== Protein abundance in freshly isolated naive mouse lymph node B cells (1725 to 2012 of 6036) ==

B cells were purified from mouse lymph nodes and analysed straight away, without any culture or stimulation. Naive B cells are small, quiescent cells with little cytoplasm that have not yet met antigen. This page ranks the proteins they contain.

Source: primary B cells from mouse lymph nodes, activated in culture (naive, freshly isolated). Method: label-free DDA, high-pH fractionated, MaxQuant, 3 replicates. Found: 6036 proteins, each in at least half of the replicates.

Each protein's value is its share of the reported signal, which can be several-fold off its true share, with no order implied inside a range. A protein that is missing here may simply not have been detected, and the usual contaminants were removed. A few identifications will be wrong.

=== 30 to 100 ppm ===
  Abcb7 [Q61102]
  Acat2 [Q8CAY6]
  Acox3 [Q9EPL9]
  Acsl5 [Q8JZR0]
  Adar [Q99MU3]
  Adrm1 [Q9JKV1]
  Agk [Q9ESW4]
  Aimp2 [Q8R010]
  Ak3 [Q9WTP7]
  Ankrd13a [Q80UP5]
  Anxa2 [P07356]
  Arf4 [P61750]
  Arf5 [P84084]
  Arfgef2 [A2A5R2]
  Arfip1 [G5E8V9]
  Arhgap15 [Q811M1]
  Arhgap9 [Q8QZW8]
  Armc10 [Q9D0L7]
  Armt1 [A6H630]
  Aspscr1 [Q8VBT9]
  Atp6v1e1 [P50518]
  Babam1 [Q3UI43]
  Bag6 [Q9Z1R2]
  Bcl2l13 [P59017]
  Bop1 [P97452]
  Bri3bp [Q8BXV2]
  Cbl [P22682]
  Ccdc47 [Q9D024]
  Cd47 [Q61735]
  Cdc23 [Q8BGZ4]
  Cetn2 [Q9R1K9]
  Chd8 [Q09XV5]
  Chmp1a [Q921W0]
  Clic4 [Q9QYB1]
  Clpp [O88696]
  Cntrl [A2AL36]
  Cops3 [O88543]
  Copz1 [P61924]
  Coq6 [Q8R1S0]
  Crocc [Q8CJ40]
  Csnk1a1 [Q8BK63]
  Cstf2t [Q8C7E9]
  Ctsa [P16675]
  Cul1 [Q9WTX6]
  Cul5 [Q9D5V5]
  Cwc22 [Q8C5N3]
  Cyth1 [Q9QX11]
  Czib [Q8BHG2]
  D8Ertd738e [Q8R1F0]
  Dctn4 [Q8CBY8]
  Ddx41 [Q91VN6]
  Decr1 [Q9CQ62]
  Dgkz [Q80UP3]
  Dguok [Q9QX60]
  Dhrs1 [Q99L04]
  Dhx8 [A2A4P0]
  Dip2b [Q3UH60]
  Dpp4 [P28843]
  Dpp9 [Q8BVG4]
  Dr1 [Q91WV0]
  Edf1 [Q9JMG1]
  Efhd2 [Q9D8Y0]
  Eif3k [Q9DBZ5]
  Eif6 [O55135]
  Elp2 [Q91WG4]
  Eps15 [P42567]
  Erlin2 [Q8BFZ9]
  Ethe1 [Q9DCM0]
  Exosc2 [Q8VBV3]
  Fam32a [Q9CR80]
  Fbxo22 [Q78JE5]
  Fcgr2 [P08101]
  Fip1l1 [Q9D824]
  Fkbp2 [P45878]
  Foxk1 [P42128]
  Gbf1 [Q6DFZ1]
  Ggct [Q9D7X8]
  Gltp [Q9JL62]
  Gnas [P63094]
  Gnl2 [Q99LH1]
  Gnl3 [Q8CI11]
  Gorasp2 [Q99JX3]
  Gpkow [Q56A08]
  Grap [Q9CX99]
  Grap2 [O89100]
  Gsdmd [Q9D8T2]
  Gstm1 [P10649]
  Gtf2f2 [Q8R0A0]
  Gtf3c1 [Q8K284]
  Gtpbp1 [O08582]
  H2-Q7/H2-Q9 [P14429]
  Hdac2 [P70288]
  Hdgfl2 [Q3UMU9]
  Hectd1 [Q69ZR2]
  Hnrnph3 [D3YWT1]
  Hsdl1 [Q8BTX9]
  Htatsf1 [Q8BGC0]
  Ints4 [Q8CIM8]
  Ints7 [Q7TQK1]
  Ipo4 [Q8VI75]
  Ipo7 [Q9EPL8]
  Irak4 [Q8R4K2]
  Irf5 [P56477]
  Isoc1 [Q91V64]
  Isyna1 [Q9JHU9]
  Itprip [Q3TNL8]
  Iws1 [Q8C1D8]
  Kat6a [Q8BZ21]
  Kat7 [Q5SVQ0]
  Kdm3b [Q6ZPY7]
  Kras [P32883]
  Lamtor1 [Q9CQ22]
  Larp1 [Q6ZQ58]
  Limd1 [Q9QXD8]
  Lpcat1 [Q3TFD2]
  Lrch1 [P62046]
  Lrrc7 [Q80TE7]
  Lrrk2 [Q5S006]
  Lsm8 [Q6ZWM4]
  Luc7l3 [Q5SUF2]
  Lypla1 [P97823]
  Lzic [Q8K3C3]
  Magt1 [Q9CQY5]
  Man2a1 [P27046]
  Marcksl1 [P28667]
  Mat2b [Q99LB6]
  Mbd1 [Q9Z2E2]
  Mcm4 [P49717]
  Mcts1 [Q9DB27]
  Mdc1 [Q5PSV9]
  Mdp1 [Q9D967]
  Metap2 [O08663]
  Mettl3 [Q8C3P7]
  Mob3a [Q8BSU7]
  Morf4l1 [P60762]
  Mrto4 [Q9D0I8]
  Mthfs [Q9D110]
  Mtmr3 [Q8K296]
  Myo5a [Q99104]
  Napg [Q9CWZ7]
  Ncoa5 [Q91W39]
  Ndufa6 [Q9CQZ5]
  Ndufa7 [Q9Z1P6]
  Ndufb7 [Q9CR61]
  Ndufb9 [Q9CQJ8]
  Ndufs7 [Q9DC70]
  Necap2 [Q9D1J1]
  Nedd8 [P29595]
  Nfatc1 [O88942]
  Nfyc [P70353]
  Nif3l1 [Q9EQ80]
  Nit2 [Q9JHW2]
  Nmral1 [Q8K2T1]
  Nop16 [Q9CPT5]
  Nop2 [Q922K7]
  Nop9 [Q8BMC4]
  Nosip [Q9D6T0]
  Nploc4 [P60670]
  Nr3c1 [P06537]
  Nrf1 [Q9WU00]
  Nudt16 [Q6P3D0]
  Nudt16l1 [Q8VHN8]
  Nup160 [Q9Z0W3]
  Nup188 [Q6ZQH8]
  Nutf2 [P61971]
  Nvl [Q9DBY8]
  Oard1 [Q8R5F3]
  P01631 (Ig kappa chain V-II region 26-10)
  P01645 (Ig kappa chain V-V region HP 93G7)
  Pacsin2 [Q9WVE8]
  Paf1 [Q8K2T8]
  Pdap1 [Q3UHX2]
  Pdlim2 [Q8R1G6]
  Pelp1 [Q9DBD5]
  Pepd [Q11136]
  Pgm3 [Q9CYR6]
  Pgrmc1 [O55022]
  Phf6 [Q9D4J7]
  Pik3cd [O35904]
  Plekha2 [Q9ERS5]
  Plin3 [Q9DBG5]
  Pofut1 [Q91ZW2]
  Polr2g [P62488]
  Ppie [Q9QZH3]
  Ppih [Q9D868]
  Ppme1 [Q8BVQ5]
  Ppp1r11 [Q8K1L5]
  Ppp2r5d [Q91V89]
  Ppp4r3a [Q6P2K6]
  Prcc [Q9EQC8]
  Preb [Q9WUQ2]
  Prorsd1 [Q9D820]
  Prpf38a [Q4FK66]
  Psme3 [P61290]
  Pycr2 [Q922Q4]
  Rab35 [Q6PHN9]
  Rab3gap1 [Q80UJ7]
  Rcn2 [Q8BP92]
  Rfc1 [P35601]
  Rfc4 [Q99J62]
  Rftn1 [Q6A0D4]
  Rfx5 [Q9JL61]
  Rgs14 [P97492]
  Ric8a [Q3TIR3]
  Rin3 [P59729]
  Riox2 [Q8CD15]
  Ripk3 [Q9QZL0]
  Rnf40 [Q3U319]
  Rpl7l1 [Q9D8M4]
  Rraga [Q80X95]
  Rragc [Q99K70]
  Rsf1 [E9PWW9]
  Rtn3 [Q9ES97]
  Runx1 [Q03347]
  Sbno1 [Q689Z5]
  Scaf11 [E9PZM7]
  Scamp3 [O35609]
  Sec16a [E9QAT4]
  Sec23a [Q01405]
  Sec23ip [Q6NZC7]
  Sec24b [Q80ZX0]
  Seh1l [Q8R2U0]
  Sf3a2 [Q62203]
  Sh3bp1 [P55194]
  Sh3gl1 [Q62419]
  Sh3glb1 [Q9JK48]
  Skp1 [Q9WTX5]
  Slc25a1 [Q8JZU2]
  Slc25a20 [Q9Z2Z6]
  Slc28a2 [O88627]
  Slfn5 [Q8CBA2]
  Smarcc1 [P97496]
  Smarcd1 [Q61466]
  Smc6 [Q924W5]
  Snrpf [P62307]
  Sp3 [O70494]
  Spcs1 [Q9D958]
  Srprb [P47758]
  Ssr1 [Q9CY50]
  Ssu72 [Q9CY97]
  Stag1 [Q9D3E6]
  Stat4 [P42228]
  Strn4 [P58404]
  Sts [P50427]
  Sumo2 [P61957]
  Syf2 [Q9D198]
  Sypl1 [O09117]
  Taf6 [Q62311]
  Tbc1d15 [Q9CXF4]
  Tcirg1 [Q9JHF5]
  Tfeb [Q9R210]
  Tfg [Q9Z1A1]
  Tgtp1/Tgtp2 [Q62293]
  Thoc1 [Q8R3N6]
  Thumpd3 [P97770]
  Tmed7 [D3YZZ5]
  Tpd52l2 [Q9CYZ2]
  Trappc8 [A0A286YCX6]
  Trim33 [Q99PP7]
  Trim34a [Q99PP6]
  Tsfm [Q9CZR8]
  Ube2z [Q3UE37]
  Ubqln1 [Q8R317]
  Ubqln2 [Q9QZM0]
  Ubr5 [Q80TP3]
  Ubxn7 [Q6P5G6]
  Uck1 [P52623]
  Ufl1 [Q8CCJ3]
  Unc93b1 [Q8VCW4]
  Utp15 [Q8C7V3]
  Utp18 [Q5SSI6]
  Utp23 [Q9CX11]
  Vps11 [Q91W86]
  Vps35l [Q8BWQ6]
  Vps36 [Q91XD6]
  Wdr12 [Q9JJA4]
  Wdr43 [Q6ZQL4]
  Wdr46 [Q9Z0H1]
  Wdr91 [Q7TMQ7]
  Wnk1 [P83741]
  Ythdf2 [Q91YT7]
  Zc3h14 [Q8BJ05]
  Zc3h15 [Q3TIV5]
  Zc3h18 [Q0P678]
  Zcchc8 [Q9CYA6]
  Zmpste24 [Q80W54]
  Znf318 [Q99PP2]
  Znf593 [Q9DB42]